Proteome of untreated early mouse embryos at the start of culture (rows 1–241 of 5081)

Early mouse embryos, around the zygote stage, were collected and profiled by ultrasensitive label-free proteomics before any culture or drug treatment. This is the baseline for an experiment that follows protein turnover over 12 hours of culture. At this stage the embryo still runs largely on proteins and mRNAs stored in the oocyte, because zygotic genome activation has not yet taken over.

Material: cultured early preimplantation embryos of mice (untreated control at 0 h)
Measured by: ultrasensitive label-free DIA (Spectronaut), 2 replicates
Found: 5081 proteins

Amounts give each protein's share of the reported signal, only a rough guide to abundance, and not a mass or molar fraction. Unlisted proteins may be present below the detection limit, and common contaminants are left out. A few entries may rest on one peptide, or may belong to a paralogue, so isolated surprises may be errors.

L-lactate dehydrogenase B chain (Ldhb) [2.9%]
Inactive protein-arginine deiminase type-6 (Padi6) [2.4%]
DNA (cytosine-5)-methyltransferase 1 (Dnmt1) [1.8%]
Ubiquitin-ribosomal protein eS31 fusion protein (Rps27a) [1.8%]
Zona pellucida sperm-binding protein 3 (Zp3) [1.7%]
Oocyte-expressed protein homolog (Ooep) [1.5%]
Heat shock protein HSP 90-beta (Hsp90ab1) [1.4%]
KH domain-containing protein 3 (Khdc3) [1.4%]
Endoplasmin (Hsp90b1) [1.4%]
NACHT, LRR and PYD domains-containing protein 14 (Nlrp14) [1.3%]
Zona pellucida sperm-binding protein 1 (Zp1) [1.3%]
Tubulin alpha-1A chain (Tuba1a) [1%]
Protein disulfide-isomerase A3 (Pdia3) [0.98%]
Tubulin beta-4B chain (Tubb4b) [0.98%]
E3 ubiquitin-protein ligase UHRF1 (Uhrf1) [0.92%]
Radixin (Rdx) [0.87%]
Cytosolic phospholipase A2 gamma (Pla2g4c) [0.86%]
Actin, alpha cardiac muscle 1 (Actc1) [0.84%]
Peroxiredoxin-4 (Prdx4) [0.8%]
Heat shock cognate 71 kDa protein (Hspa8) [0.79%]
Pyruvate kinase PKM (Pkm) [0.75%]
Aldo-keto reductase family 1 member B1 (Akr1b1) [0.72%]
Ubiquitin carboxyl-terminal hydrolase isozyme L1 (Uchl1) [0.68%]
Heat shock protein HSP 90-alpha (Hsp90aa1) [0.66%]
Lysophospholipase D GDPD1 (Gdpd1) [0.66%]
Endoplasmic reticulum chaperone BiP (Hspa5) [0.66%]
14-3-3 protein zeta/delta (Ywhaz) [0.65%]
Aldehyde dehydrogenase, mitochondrial (Aldh2) [0.61%]
NACHT, LRR and PYD domains-containing protein 5 (Nlrp5) [0.6%]
Glucose-6-phosphate 1-dehydrogenase X (G6pdx) [0.58%]
Nucleoplasmin-2 (Npm2) [0.57%]
Phosphatidylethanolamine-binding protein 1 (Pebp1) [0.53%]
Zinc finger CCCH-type antiviral protein 1-like (Zc3hav1l) [0.49%]
Transducin-like enhancer protein 6 (Tle6) [0.47%]
Peroxisomal trans-2-enoyl-CoA reductase (Pecr) [0.46%]
NACHT, LRR and PYD domains-containing protein 4F (Nlrp4f) [0.46%]
Cofilin-1 (Cfl1) [0.45%]
Glycogenin-1 (Gyg1) [0.44%]
Lambda-crystallin homolog (Cryl1) [0.43%]
Zona pellucida sperm-binding protein 2 (Zp2) [0.43%]
Bisphosphoglycerate mutase (Bpgm) [0.42%]
Ubiquitin-conjugating enzyme E2 D2 (Ube2d2) [0.41%]
60 kDa heat shock protein, mitochondrial (Hspd1) [0.41%]
Spindlin-1 (Spin1) [0.41%]
Puromycin-sensitive aminopeptidase (Npepps) [0.41%]
10 kDa heat shock protein, mitochondrial (Hspe1) [0.39%]
Creatine kinase B-type (Ckb) [0.38%]
Quinone oxidoreductase (Cryz) [0.38%]
Superoxide dismutase [Cu-Zn] (Sod1) [0.37%]
Peroxiredoxin-2 (Prdx2) [0.36%]
4-trimethylaminobutyraldehyde dehydrogenase (Aldh9a1) [0.36%]
GTP-binding protein Rheb (Rheb) [0.35%]
14-3-3 protein gamma (Ywhag) [0.35%]
Tyrosine-protein kinase JAK1 (Jak1) [0.32%]
Elongation factor 1-alpha 1 (Eef1a1) [0.32%]
Adenylosuccinate synthetase isozyme 2 (Adss2) [0.32%]
GTP-binding nuclear protein Ran, testis-specific isoform (Rasl2-9) [0.32%]
Clathrin heavy chain 1 (Cltc) [0.31%]
Beta-actin-like protein 2 (Actbl2) [0.31%]
ADP-sugar pyrophosphatase (Nudt5) [0.3%]
Aldo-keto reductase family 1 member A1 (Akr1a1) [0.3%]
Msx2-interacting protein (Spen) [0.29%]
Phosphatidylinositol-3,5-bisphosphate 3-phosphatase MTMR14 (Mtmr14) [0.28%]
Annexin A7 (Anxa7) [0.27%]
L-lactate dehydrogenase A chain (Ldha) [0.27%]
Eukaryotic initiation factor 4A-I (Eif4a1) [0.27%]
SURP and G-patch domain-containing protein 1 (Sugp1) [0.26%]
Zinc finger BED domain-containing protein 3 (Zbed3) [0.26%]
Peroxiredoxin-1 (Prdx1) [0.26%]
S-phase kinase-associated protein 1 (Skp1) [0.26%]
Acetyl-CoA acetyltransferase, mitochondrial (Acat1) [0.25%]
Elongation factor 2 (Eef2) [0.25%]
Ubiquitin-conjugating enzyme E2 D3 (Ube2d3) [0.25%]
Inactive 2'-5' oligoadenylate synthetase 1C (Oas1c) [0.24%]
Malate dehydrogenase, mitochondrial (Mdh2) [0.23%]
Tubulin beta-2A chain (Tubb2a) [0.22%]
Citrate synthase, mitochondrial (Cs) [0.22%]
Rab GDP dissociation inhibitor beta (Gdi2) [0.22%]
14-3-3 protein beta/alpha (Ywhab) [0.21%]
T-complex protein 1 subunit theta (Cct8) [0.21%]
Aspartyl aminopeptidase (Dnpep) [0.21%]
Protein SGT1 homolog (Sugt1) [0.21%]
Protein CIMAP1D (Cimap1d) [0.21%]
Major vault protein (Mvp) [0.2%]
Inactive 2'-5'-oligoadenylate synthase 1D (Oas1d) [0.2%]
Peroxiredoxin-5, mitochondrial (Prdx5) [0.2%]
Probable ATP-dependent RNA helicase DDX6 (Ddx6) [0.2%]
Dihydrolipoyl dehydrogenase, mitochondrial (Dld) [0.19%]
Plastin-2 (Lcp1) [0.19%]
Alpha-aminoadipic semialdehyde dehydrogenase (Aldh7a1) [0.19%]
ADP/ATP translocase 2 (Slc25a5) [0.19%]
Glutathione S-transferase Mu 5 (Gstm5) [0.19%]
Alpha-aminoadipic semialdehyde synthase, mitochondrial (Aass) [0.19%]
ATP synthase F(1) complex subunit alpha, mitochondrial (Atp5f1a) [0.18%]
ADP/ATP translocase 4 (Slc25a31) [0.18%]
Fructose-bisphosphate aldolase A (Aldoa) [0.18%]
Glyceraldehyde-3-phosphate dehydrogenase (Gapdh) [0.17%]
Adenylate kinase 2, mitochondrial (Ak2) [0.17%]
Protein disulfide-isomerase (P4hb) [0.16%]
Alpha-enolase (Eno1) [0.16%]
Nuclear migration protein nudC (Nudc) [0.16%]
Arginase-2, mitochondrial (Arg2) [0.16%]
Peroxisomal N(1)-acetyl-spermine/spermidine oxidase (Paox) [0.16%]
Y-box-binding protein 2 (Ybx2) [0.16%]
Insulin-like growth factor 2 mRNA-binding protein 2 (Igf2bp2) [0.16%]
Gamma-glutamylcyclotransferase (Ggct) [0.16%]
Vesicle-fusing ATPase (Nsf) [0.16%]
Heat shock protein 105 kDa (Hsph1) [0.16%]
DNA damage-binding protein 1 (Ddb1) [0.15%]
Glutaredoxin-1 (Glrx) [0.15%]
Transforming acidic coiled-coil-containing protein 3 (Tacc3) [0.15%]
Actin, cytoplasmic 1 (Actb) [0.15%]
Profilin-1 (Pfn1) [0.15%]
Developmental pluripotency-associated protein 5A (Dppa5a) [0.14%]
Synaptic vesicle membrane protein VAT-1 homolog (Vat1) [0.14%]
Transmembrane protein 64 (Tmem64) [0.14%]
Growth/differentiation factor 9 (Gdf9) [0.14%]
Cullin-associated NEDD8-dissociated protein 1 (Cand1) [0.14%]
Platelet-activating factor acetylhydrolase IB subunit alpha1 (Pafah1b3) [0.14%]
Adenylate kinase 4, mitochondrial (Ak4) [0.14%]
Stress-70 protein, mitochondrial (Hspa9) [0.14%]
RUN and FYVE domain-containing protein 1 (Rufy1) [0.14%]
Calreticulin (Calr) [0.14%]
ATP synthase F(1) complex catalytic subunit beta, mitochondrial (Atp5f1b) [0.14%]
Solute carrier family 25 member 3 (Slc25a3) [0.14%]
CDP-diacylglycerol--glycerol-3-phosphate 3-phosphatidyltransferase, mitochondrial (Pgs1) [0.14%]
Kelch repeat and BTB domain-containing protein 8 (Kbtbd8) [0.14%]
Inositol oxygenase (Miox) [0.13%]
Peptidyl-prolyl cis-trans isomerase A (Ppia) [0.13%]
T-complex protein 1 subunit gamma (Cct3) [0.13%]
Tubulin beta-2B chain (Tubb2b) [0.13%]
26S proteasome non-ATPase regulatory subunit 5 (Psmd5) [0.13%]
NACHT, LRR and PYD domains-containing protein 9B (Nlrp9b) [0.13%]
A-kinase anchor protein 9 (Akap9) [0.13%]
Prothymosin alpha (Ptma) [0.13%]
Phospholipase A-2-activating protein (Plaa) [0.13%]
Hsc70-interacting protein (St13) [0.12%]
Guanine deaminase (Gda) [0.12%]
5-cytosine rRNA methyltransferase NSUN4 (Nsun4) [0.12%]
Tubulin beta-6 chain (Tubb6) [0.12%]
Ras-related protein Rab-7a (Rab7a) [0.12%]
Malate dehydrogenase, cytoplasmic (Mdh1) [0.12%]
2-oxoglutarate dehydrogenase complex component E1 (Ogdh) [0.12%]
GTP-binding nuclear protein Ran (Ran) [0.12%]
Arf-GAP with SH3 domain, ANK repeat and PH domain-containing protein 2 (Asap2) [0.12%]
T-complex protein 1 subunit zeta (Cct6a) [0.12%]
Cullin-1 (Cul1) [0.12%]
Rho GDP-dissociation inhibitor 1 (Arhgdia) [0.12%]
Ras-related protein Rab-6A (Rab6a) [0.12%]
Small ribosomal subunit protein uS4 (Rps9) [0.12%]
Protein disulfide-isomerase A6 (Pdia6) [0.11%]
Splicing factor, suppressor of white-apricot homolog (Sfswap) [0.11%]
EZH inhibitory protein (Ezhip) [0.11%]
Transitional endoplasmic reticulum ATPase (Vcp) [0.11%]
Ras-related protein Rab-11B (Rab11b) [0.11%]
Prohibitin 1 (Phb1) [0.11%]
Peptidyl-prolyl cis-trans isomerase FKBP4 (Fkbp4) [0.11%]
Stress-induced-phosphoprotein 1 (Stip1) [0.11%]
Mitogen-activated protein kinase kinase kinase 19 (Map3k19) [0.11%]
WD repeat-containing protein 1 (Wdr1) [0.11%]
Protein LSM14 homolog B (Lsm14b) [0.11%]
Glutathione S-transferase A4 (Gsta4) [0.1%]
Elongin-C (Eloc) [0.1%]
Cytochrome c oxidase subunit 4 isoform 1, mitochondrial (Cox4i1) [0.1%]
Hypoxia up-regulated protein 1 (Hyou1) [0.1%]
Peroxisomal acyl-coenzyme A oxidase 3 (Acox3) [0.1%]
Histone-binding protein RBBP4 (Rbbp4) [0.099%]
Dihydrolipoyllysine-residue acetyltransferase component of pyruvate dehydrogenase complex, mitochondrial (Dlat) [0.099%]
Ubiquitin-like modifier-activating enzyme 1 (Uba1) [0.098%]
Y-box-binding protein 1 (Ybx1) [0.098%]
Programmed cell death 6-interacting protein (Pdcd6ip) [0.097%]
Regucalcin (Rgn) [0.097%]
Small ribosomal subunit protein eS25 (Rps25) [0.097%]
Tubulin beta-5 chain (Tubb5) [0.097%]
Tumor protein D52 (Tpd52) [0.095%]
Proteasome adapter and scaffold protein ECM29 (Ecpas) [0.094%]
Astacin-like metalloendopeptidase (Astl) [0.094%]
Vesicle-associated membrane protein-associated protein A (Vapa) [0.094%]
Elongation factor 1-delta (Eef1d) [0.094%]
Placenta-specific gene 8 protein (Plac8) [0.094%]
L-lactate dehydrogenase C chain (Ldhc) [0.093%]
Aspartate aminotransferase, cytoplasmic (Got1) [0.093%]
ATP-dependent RNA helicase DDX3X (Ddx3x) [0.093%]
Ubiquitin thioesterase OTUB1 (Otub1) [0.092%]
Heat shock 70 kDa protein 4 (Hspa4) [0.092%]
Thioredoxin domain-containing protein 5 (Txndc5) [0.092%]
Rhophilin-2 (Rhpn2) [0.091%]
Importin subunit alpha-1 (Kpna2) [0.091%]
T-complex protein 1 subunit alpha (Tcp1) [0.09%]
RNA-binding protein FXR1 (Fxr1) [0.09%]
Protein disulfide-isomerase A4 (Pdia4) [0.09%]
Plastin-1 (Pls1) [0.089%]
Vitamin K epoxide reductase complex subunit 1 (Vkorc1) [0.088%]
Gem-associated protein 5 (Gemin5) [0.087%]
Peptidyl-prolyl cis-trans isomerase B (Ppib) [0.087%]
Calnexin (Canx) [0.087%]
Isocitrate dehydrogenase [NAD] subunit alpha, mitochondrial (Idh3a) [0.086%]
Prohibitin-2 (Phb2) [0.086%]
Galactose mutarotase (Galm) [0.085%]
Large ribosomal subunit protein eL6 (Rpl6) [0.085%]
Small ribosomal subunit protein uS13 (Rps18) [0.083%]
Cytoplasmic dynein 1 heavy chain 1 (Dync1h1) [0.083%]
ATP-dependent RNA helicase DDX19A (Ddx19a) [0.083%]
Cytochrome c oxidase subunit NDUFA4 (Ndufa4) [0.082%]
Polypeptide N-acetylgalactosaminyltransferase 1 (Galnt1) [0.08%]
Coatomer subunit alpha (Copa) [0.079%]
Calmodulin-1 (Calm1) [0.079%]
Tissue-type plasminogen activator (Plat) [0.079%]
NACHT, LRR and PYD domains-containing protein 4A (Nlrp4a) [0.078%]
Eukaryotic translation initiation factor 4E type 3 (Eif4e3) [0.078%]
GDP-mannose 4,6 dehydratase (Gmds) [0.078%]
Trifunctional enzyme subunit beta, mitochondrial (Hadhb) [0.078%]
T-complex protein 1 subunit beta (Cct2) [0.078%]
Dynamin-1-like protein (Dnm1l) [0.077%]
Tubulin alpha-3 chain (Tuba3a) [0.077%]
14-3-3 protein epsilon (Ywhae) [0.075%]
Tectonic-like complex member MKS1 (Mks1) [0.075%]
Large ribosomal subunit protein eL18 (Rpl18) [0.075%]
Zinc finger protein 496 (Znf496) [0.074%]
E3 ubiquitin-protein ligase RNF114 (Rnf114) [0.074%]
Adenosylhomocysteinase (Ahcy) [0.074%]
Inorganic pyrophosphatase (Ppa1) [0.073%]
DDB1- and CUL4-associated factor 8 (Dcaf8) [0.072%]
Thimet oligopeptidase (Thop1) [0.071%]
Dihydrolipoyllysine-residue succinyltransferase component of 2-oxoglutarate dehydrogenase complex, mitochondrial (Dlst) [0.071%]
Ectonucleoside triphosphate diphosphohydrolase 5 (Entpd5) [0.07%]
Protein FAM151A (Fam151a) [0.07%]
Apoptosis-inducing factor 1, mitochondrial (Aifm1) [0.07%]
Programmed cell death protein 5 (Pdcd5) [0.07%]
Filamin-B (Flnb) [0.069%]
Transketolase (Tkt) [0.069%]
Sal-like protein 4 (Sall4) [0.069%]
Diacylglycerol O-acyltransferase 2-like protein 6 (Dgat2l6) [0.068%]
Acylamino-acid-releasing enzyme (Apeh) [0.068%]
Peroxisomal multifunctional enzyme type 2 (Hsd17b4) [0.068%]
Importin subunit beta-1 (Kpnb1) [0.068%]
Proteasome inhibitor PI31 subunit (Psmf1) [0.068%]
Large ribosomal subunit protein eL8 (Rpl7a) [0.068%]
Coronin-1C (Coro1c) [0.068%]
Protein CDV3 (Cdv3) [0.067%]
MICOS complex subunit Mic60 (Immt) [0.067%]

Measured as shares of the total protein signal, maternal-effect proteins of the subcortical maternal complex (Padi6, Ooep, Khdc3, Tle6, Nlrp5) are among the larger contributors, as are zona pellucida glycoproteins Zp1, Zp2 and Zp3. This reflects the large maternal protein store of the egg. Glycolytic and chaperone proteins such as Ldhb, Pkm and the Hsp90 family are also prominent.